# Homo sapiens SAFB (Scaffold attachment factor B1) [Q15424] (entries 1 to 268 of 1073)

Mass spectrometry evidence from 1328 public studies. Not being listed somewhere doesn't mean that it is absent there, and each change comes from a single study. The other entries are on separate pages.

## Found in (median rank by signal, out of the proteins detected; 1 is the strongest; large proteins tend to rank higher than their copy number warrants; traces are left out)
  acute myeloid leukemia cells: no. 75 of 4300 (1 study)
  embryoid bodies: no. 110 of 7200 (1 study)
  brain organoids (Homo sapiens with Oropouche virus): no. 120 of 5200 (1 study)
  Flp-In T-REx 293 cells: no. 180 of 8300 (1 study)
  frontal lobe: no. 130 of 3000 (1 study)
  pancreatic neuroendocrine neoplasm: no. 200 of 7000 (1 study)
  proximal tubular epithelial cells: no. 190 of 6400 (1 study)
  iPSC-derived neuronal cells: no. 220 of 7600 (1 study)
  NALM-6 cells: no. 230 of 8100 (1 study)
  1411H cells: no. 130 of 2100 (1 study)
  N/TERT-1 keratinocytes: no. 240 of 6900 (1 study)
  T-ALL cells: no. 210 of 4800 (2 studies, 160 to 260)
  Mast97 cells: no. 280 of 8700 (1 study)
  tumor: no. 240 of 6200 (1 study)
  SF188 cells: no. 160 of 2800 (1 study)
  MAST109 cells: no. 290 of 8700 (1 study)
  NCI-H929 cells: no. 290 of 8500 (1 study)
  KCNR cells: no. 300 of 8700 (1 study)
  JJN-3 cells: no. 310 of 8400 (1 study)
  BeWo b30 cells: no. 220 of 4000 (1 study)
  TEX cells: no. 280 of 6800 (1 study)
  testis: no. 220 of 3900 (2 studies, 190 to 250)
  1BR3-hTERT cells: no. 310 of 7400 (1 study)
  hESC-derived organoids: no. 300 of 7200 (1 study)
  RD cells (Homo sapiens with Enterovirus A71): no. 190 of 2600 (1 study)
  iPSC-derived neural cells: no. 340 of 8300 (1 study)
  NCI-H1568 cells: no. 330 of 7200 (1 study)
  A549 cells (Homo sapiens with Simian adenovirus Y25 with Severe acute respiratory syndrome coronavirus 2): no. 310 of 6400 (1 study)
  BT-20 cells: no. 360 of 8100 (1 study)
  ovarian clear cell carcinoma cells: no. 330 of 6100 (1 study)
  KMS-34 cells: no. 290 of 4700 (1 study)
  urothelial cells (Homo sapiens with BK polyomavirus): no. 380 of 7500 (1 study)
  OCI-Ly1 cells: no. 390 of 7900 (1 study)
  urothelial cells: no. 380 of 7500 (1 study)
  embryonic stem cells: no. 370 of 7100 (6 studies, 260 to 1200)
  GP2d cells: no. 350 of 6200 (1 study)
  RC-K8 cells: no. 400 of 7800 (1 study)
  SCC13 cells: no. 300 of 4400 (1 study)
  renal proximal tubular epithelial cells: no. 400 of 7500 (1 study)
  pluripotent stem cell-derived neurons: no. 300 of 4100 (1 study)
  MCF7 and T47D cells: no. 410 of 7400 (1 study)
  HEK293T cells (Homo sapiens with Severe acute respiratory syndrome coronavirus 2): no. 350 of 5200 (1 study)
  Ewing sarcoma cells: no. 410 of 7300 (1 study)
  peripheral blood mononuclear cells: no. 380 of 6100 (4 studies, 260 to 2200)
  renal proximal tubular epithelial cells (Homo sapiens with BK polyomavirus): no. 420 of 7500 (1 study)
  Huh7 cells (Homo sapiens with Severe acute respiratory syndrome coronavirus 2): no. 380 of 5900 (2 studies, 340 to 410)
  OV231 cells: no. 420 of 7200 (1 study)
  gastric cancer cell lines: no. 430 of 7500 (1 study)
  RH36 cells: no. 320 of 4300 (1 study)
  HPB-ALL cells: no. 280 of 3200 (1 study)
  SK-N-BE(2) cells (Homo sapiens with Human alphaherpesvirus 3): no. 370 of 5600 (1 study)
  ERα-CALUX cells: no. 340 of 4700 (1 study)
  colon cancer cells: no. 390 of 6100 (1 study)
  LNCaP AI cells: no. 410 of 6700 (1 study)
  Huh7 cells (Homo sapiens with MERS coronavirus): no. 420 of 6900 (1 study)
  peripheral blood AML blasts: no. 380 of 5500 (1 study)
  kidney organoids: no. 320 of 3800 (2 studies)
  MD55A3 cells: no. 460 of 7700 (1 study)
  K029A cells: no. 430 of 6600 (1 study)
  CHME3 cells: no. 320 of 3800 (1 study)
  neuroblastoma cells: no. 280 of 2700 (2 studies, 240 to 310)
  VL-17A cells: no. 430 of 6100 (1 study)
  HSC-6 cells: no. 310 of 3200 (1 study)
  RPMI-8226 cells: no. 430 of 6200 (2 studies, 310 to 560)
  mammary epithelial and breast cancer cell lines: no. 360 of 4300 (1 study)
  NBL-S cells: no. 350 of 3900 (1 study)
  CD4+ T cells: no. 400 of 5200 (4 studies, 290 to 710)
  KM12L4a cells: no. 420 of 5600 (1 study)
  293T cells (Homo sapiens with Severe acute respiratory syndrome coronavirus 2): no. 490 of 7600 (1 study)
  iPSC-derived midbrain progenitor cells: no. 460 of 6700 (1 study)
  iPSC-derived retinal pigment epithelium: no. 500 of 7600 (1 study)
  A549-hACE2 cells (Homo sapiens with Severe acute respiratory syndrome coronavirus 2): no. 470 of 6700 (1 study)
  Merkel cell carcinoma xenograft tumor (Homo sapiens with Mus musculus): no. 600 of 11000 (1 study)
  C-28/I2 cells: no. 360 of 3800 (1 study)
  NLF cells: no. 350 of 3600 (1 study)
  KBM-7 cells: no. 510 of 7500 (1 study)
  SNU-C5 cells: no. 530 of 8000 (1 study)
  HAP1 cells: no. 500 of 7000 (11 studies, middle half 410 to 680)
  SK-N-SH cells (Homo sapiens with Severe acute respiratory syndrome coronavirus 2): no. 400 of 4600 (1 study)
  pluripotent stem cells: no. 450 of 5600 (1 study)
  A549-hACE2 cells: no. 490 of 6700 (1 study)
  diffuse intrinsic pontine glioma cells: no. 300 of 2600 (1 study)
  SNU-C5 cells (Homo sapiens with Escherichia coli): no. 580 of 9100 (1 study)
  H9 embryonic stem cells: no. 420 of 4600 (1 study)
  Expi293F cells: no. 360 of 3400 (1 study)
  MOLT-4 cells: no. 470 of 5600 (2 studies, 430 to 500)
  naive pluripotent stem cells: no. 410 of 4300 (1 study)
  colorectal cancer organoids: no. 490 of 6200 (3 studies, 270 to 1400)
  T-REx-293 cells: no. 530 of 7100 (2 studies, 380 to 680)
  MEL202 R625G-DEG cells: no. 560 of 7900 (1 study)
  PEO1 cells: no. 500 of 6300 (1 study)
  MM.1S cells: no. 480 of 5600 (8 studies, middle half 390 to 770)
  LOUCY cells: no. 390 of 3600 (1 study)
  peripheral blood leukemia cells: no. 490 of 5600 (3 studies, 400 to 530)
  VM-Cub-1 cells: no. 320 of 2400 (1 study)
  JeKo-1 cells: no. 490 of 5500 (1 study)
  SH-SY5Y cells: no. 550 of 7100 (16 studies, middle half 400 to 750)
  luminal progenitor cells: no. 500 of 5800 (1 study)
  RKO cells: no. 490 of 5600 (8 studies, middle half 400 to 550)
  OPM-2 cells: no. 600 of 8100 (1 study)
  HBLAK cells: no. 320 of 2400 (1 study)
  thymus: no. 370 of 3100 (1 study)
  DKFZ-BT40 cells: no. 500 of 5600 (1 study)
  H460 cells: no. 460 of 4800 (2 studies, 320 to 600)
  QBI-293 cells: no. 560 of 7000 (1 study)
  Flp-In 293 cells: no. 590 of 7700 (1 study)
  ALL-SIL cells: no. 380 of 3300 (1 study)
  KARPAS-45 cells: no. 390 of 3400 (1 study)
  LUHMES cells: no. 460 of 4700 (2 studies, 430 to 500)
  imBMEP-A cells: no. 400 of 3500 (1 study)
  pericytes (Homo sapiens with Severe acute respiratory syndrome coronavirus 2): no. 550 of 6500 (1 study)
  lentoid bodies: no. 640 of 8700 (1 study)
  chorionic villus: no. 180 of 680 (1 study)
  CCRF-CEM cells: no. 420 of 3600 (1 study)
  LP-1 cells: no. 630 of 8100 (1 study)
  Huh7 cells: no. 580 of 6900 (13 studies, middle half 540 to 820)
  HCT116 cells: no. 510 of 5300 (33 studies, middle half 450 to 670)
  trophectoderm-like cells: no. 650 of 8600 (1 study)
  choroid plexus organoids: no. 560 of 6300 (1 study)
  BE(2)-C cells: no. 520 of 5400 (2 studies, 420 to 620)
  P12-ICHIKAWA cells: no. 410 of 3300 (1 study)
  Patu-T cells: no. 370 of 2800 (1 study)
  breast cell lines: no. 340 of 2300 (1 study)
  NCI-H660 cells: no. 690 of 9500 (1 study)
  kidney tubular epithelial cells: no. 690 of 9200 (1 study)
  OVCAR-3 cells: no. 620 of 7300 (3 studies, 410 to 1700)
  OMM2.3 cells: no. 420 of 3300 (1 study)
  SUP-T1 cells: no. 380 of 2700 (2 studies, 300 to 460)
  astrocytes (Homo sapiens with Human immunodeficiency virus 1 with Severe acute respiratory syndrome coronavirus 2): no. 540 of 5600 (1 study)
  BPH1 cells: no. 290 of 1600 (1 study)
  TIG-3 cells: no. 600 of 6700 (1 study)
  cerebral organoids: no. 540 of 5400 (9 studies, middle half 400 to 770)
  neurons: no. 560 of 5800 (1 study)
  SK-N-SH cells: no. 420 of 3300 (1 study)
  midbrain organoids: no. 490 of 4400 (2 studies, 380 to 600)
  iPSC-derived cardioids: no. 500 of 4600 (1 study)
  WaGa cells (Homo sapiens with Merkel cell polyomavirus): no. 490 of 4200 (1 study)
  Caco-2 cells (Homo sapiens with Severe acute respiratory syndrome coronavirus 2): no. 540 of 5100 (4 studies, 480 to 1100)
  hematopoietic stem cells: no. 440 of 3500 (1 study)
  prostate cancer cells: no. 520 of 4500 (4 studies, 250 to 530)
  A2780 cells: no. 600 of 6100 (4 studies, 560 to 960)
  HK-2 cells (Homo sapiens with Severe acute respiratory syndrome coronavirus 2): no. 510 of 4300 (1 study)
  AC16 cells (Homo sapiens with Severe acute respiratory syndrome coronavirus 2): no. 510 of 4400 (1 study)
  chronic lymphocytic leukemia cells: no. 480 of 3800 (3 studies, 260 to 740)
  IGROV1 cells: no. 560 of 5200 (1 study)
  breast: no. 590 of 5900 (3 studies, 240 to 1700)
  HEK293 cells: no. 560 of 5300 (50 studies, middle half 390 to 750)
  HEK293 Flp-In cells: no. 710 of 8400 (1 study)
  double-positive cells: no. 600 of 5800 (1 study)
  iPSC-derived astrocytes (Homo sapiens with JC polyomavirus): no. 690 of 7600 (1 study)
  skin tumor: no. 650 of 6500 (1 study)
  LM2 cells: no. 690 of 7400 (1 study)
  CD34+ bone marrow cells: no. 520 of 4100 (1 study)
  SW1710 cells: no. 410 of 2500 (1 study)
  SW480 cells: no. 650 of 6500 (9 studies, middle half 590 to 790)
  UT-7 cells: no. 630 of 5900 (1 study)
  iPSC-derived astrocytes: no. 680 of 6800 (4 studies, 400 to 2100)
  urothelial tumoroids: no. 510 of 3800 (1 study)
  HD-MB03 cells: no. 540 of 4300 (2 studies, 400 to 680)
  cultured cancer cells: no. 750 of 8300 (1 study)
  MOLT-16 cells: no. 480 of 3400 (1 study)
  PeTa cells: no. 500 of 3700 (1 study)
  iPSC-derived myoblasts: no. 630 of 5700 (1 study)
  A549-ACE2 cells: no. 630 of 5700 (3 studies, 410 to 1400)
  IMR-32 cells: no. 470 of 3200 (1 study)
  osteosarcoma cells: no. 700 of 7100 (1 study)
  DKFZ-BT66 cells: no. 630 of 5700 (1 study)
  LGG275 astrocytoma cells: no. 610 of 5300 (1 study)
  A549-ACE2 cells (Homo sapiens with Severe acute respiratory syndrome coronavirus 2): no. 630 of 5700 (3 studies, 390 to 1200)
  PEER cells: no. 490 of 3400 (1 study)
  RCC4 cells: no. 670 of 6300 (1 study)
  HSB-2 cells: no. 490 of 3300 (1 study)
  SW1990 cells: no. 710 of 7000 (1 study)
  WM239A cells: no. 720 of 7200 (1 study)
  pericytes (Homo sapiens with Human immunodeficiency virus 1 with Severe acute respiratory syndrome coronavirus 2): no. 690 of 6500 (1 study)
  peripheral blood leukocytes: no. 550 of 4100 (1 study)
  HEK293T cells: no. 620 of 5200 (47 studies, middle half 410 to 990)
  A549 cells (Homo sapiens with Human adenovirus C serotype 5): no. 650 of 5600 (1 study)
  Hs 578T cells: no. 650 of 5600 (2 studies, 290 to 1000)
  SK-N-SH cells (Homo sapiens with Japanese encephalitis virus): no. 490 of 3200 (1 study)
  LNCaP-abl cells: no. 380 of 1900 (1 study)
  dermal microvascular endothelial cells: no. 720 of 6700 (2 studies, 420 to 1000)
  neural stem cell spheroids: no. 450 of 2600 (1 study)
  22Rv1 cells: no. 620 of 5000 (8 studies, middle half 380 to 1200)
  pleura: no. 660 of 5500 (1 study)
  OVCAR-8 cells: no. 690 of 6000 (3 studies, 320 to 860)
  HSMM-C3 cells: no. 570 of 4100 (1 study)
  medulloblastoma tumor: no. 820 of 8300 (1 study)
  PC-3 and PC-3M cells: no. 460 of 2600 (1 study)
  AMO-1 cells: no. 570 of 3900 (2 studies, 260 to 880)
  Calu-3 cells (Homo sapiens with Severe acute respiratory syndrome coronavirus 2): no. 790 of 7400 (3 studies, 450 to 2100)
  spleen: no. 520 of 3200 (1 study)
  HT-29 cells: no. 780 of 7100 (6 studies, 230 to 1200)
  ARPE-19 cells: no. 750 of 6600 (2 studies, 430 to 1100)
  EA.hy926 cells: no. 820 of 7900 (2 studies, 480 to 1200)
  umbilical cord blood: no. 430 of 2200 (1 study)
  SUIT-2.028 cells: no. 380 of 1700 (1 study)
  iPSC-derived cardiomyocyte differentiation culture: no. 610 of 4400 (1 study)
  induced pluripotent stem cells: no. 800 of 7200 (19 studies, middle half 490 to 1200)
  SK-N-SH cells (Homo sapiens with West Nile virus): no. 530 of 3200 (1 study)
  bone marrow plasma cells: no. 660 of 4900 (2 studies, 250 to 1100)
  cortical plate: no. 480 of 2600 (1 study)
  regulatory T cells: no. 520 of 3100 (1 study)
  stem cell-derived cerebral organoids: no. 700 of 5600 (1 study)
  GSC456 glioblastoma stem cells: no. 790 of 7000 (1 study)
  astrocytes (Homo sapiens with Severe acute respiratory syndrome coronavirus 2): no. 710 of 5600 (1 study)
  metastatic tumor: no. 440 of 2100 (1 study)
  CD8+ CAR-T cells: no. 770 of 6400 (1 study)
  NB1 cells: no. 880 of 8300 (2 studies, 640 to 1100)
  PSN1 cells: no. 910 of 8900 (1 study)
  trophectoderm stem cells: no. 530 of 3000 (1 study)
  retinal pigment epithelium: no. 820 of 7100 (1 study)
  LS1034 cells: no. 860 of 7900 (1 study)
  nasal mucosa: no. 610 of 4000 (1 study)
  RS4;11 cells: no. 750 of 5800 (1 study)
  MIA PaCa-2 cells: no. 700 of 5200 (12 studies, middle half 510 to 980)
  urothelial tumor cells: no. 600 of 3700 (1 study)
  A549 cells: no. 770 of 6200 (29 studies, middle half 590 to 1100)
  Ramos cells: no. 660 of 4500 (5 studies, 400 to 2800)
  SKOV3-IP1 cells: no. 780 of 6300 (1 study)
  RT-112 cells: no. 500 of 2600 (2 studies, 390 to 610)
  iPSC-derived cardiac cells: no. 820 of 6800 (1 study)
  MFM223 and MDA-MB-231 cells: no. 820 of 6900 (1 study)
  conventional CD4+ T cells: no. 540 of 3000 (1 study)
  MCF7-TR cells: no. 360 of 1300 (1 study)
  iPSC-derived cortical neurons: no. 740 of 5500 (2 studies, 500 to 980)
  CHLA-266 cells: no. 530 of 2700 (1 study)
  RD cells: no. 880 of 7700 (2 studies, 340 to 1400)
  medulloblastoma: no. 880 of 7700 (2 studies, 790 to 980)
  451Lu cells: no. 640 of 4000 (1 study)
  BJ-5ta cells: no. 810 of 6400 (1 study)
  H1792 cells: no. 540 of 2900 (1 study)
  SW620 cells: no. 720 of 5000 (6 studies, 480 to 1200)
  U937 cells: no. 750 of 5400 (6 studies, 340 to 2500)
  SEM cells: no. 920 of 8100 (1 study)
  ventricular zone: no. 520 of 2600 (1 study)
  giant cell tumor of bone cells: no. 860 of 7000 (1 study)
  NUGC cells: no. 490 of 2200 (1 study)
  LN-18 cells: no. 490 of 2300 (1 study)
  A431/CCKBR cells: no. 610 of 3500 (1 study)
  K562 cells: no. 800 of 6100 (21 studies, middle half 520 to 1100)
  PL-21 cells: no. 780 of 5700 (1 study)
  A673 cells: no. 790 of 5900 (2 studies, 680 to 900)
  HEL92.1.7 cells: no. 790 of 5800 (1 study)
  Ewing sarcoma xenograft tumors (Homo sapiens with Mus musculus): no. 770 of 5600 (1 study)
  OCI-AML5 cells: no. 790 of 5900 (1 study)
  neural progenitor cells: no. 790 of 5700 (5 studies, 540 to 1300)
  colon organoids: no. 720 of 4800 (2 studies, 450 to 990)
  nasal epithelium ALI culture: no. 680 of 4300 (1 study)
  SK-OV-3 cells: no. 650 of 3900 (5 studies, 330 to 910)
  KG-1a cells: no. 810 of 6000 (1 study)
  SKM-1 cells: no. 810 of 6000 (1 study)
  H1688 cells: no. 490 of 2200 (1 study)
  SIG-M5 cells: no. 800 of 5800 (1 study)
  Panc 10.05 cells: no. 780 of 5500 (1 study)
  SGBS preadipocytes: no. 540 of 2600 (1 study)
  KM12 cells: no. 780 of 5500 (2 studies, 750 to 810)
  nasal epithelium ALI culture (Homo sapiens with Severe acute respiratory syndrome coronavirus 2): no. 690 of 4300 (1 study)
  fibroblasts (Homo sapiens with human cytomegalovirus): no. 860 of 6600 (1 study)
  EOL-1 cells: no. 810 of 5900 (1 study)
  H4 cells: no. 760 of 5100 (1 study)
  HEK293T cells (Homo sapiens with Human immunodeficiency virus 2): no. 320 of 890 (1 study)
  CD3+ T cells: no. 590 of 3100 (1 study)
  SD-1 cells: no. 810 of 5700 (1 study)
  metastatic pancreatic ductal adenocarcinoma tumor: no. 900 of 7000 (1 study)
  neural stem cells: no. 990 of 8400 (2 studies, 430 to 1600)
  HBEC3-KT cells: no. 740 of 4600 (1 study)
  LS180 cells: no. 1100 of 11000 (1 study)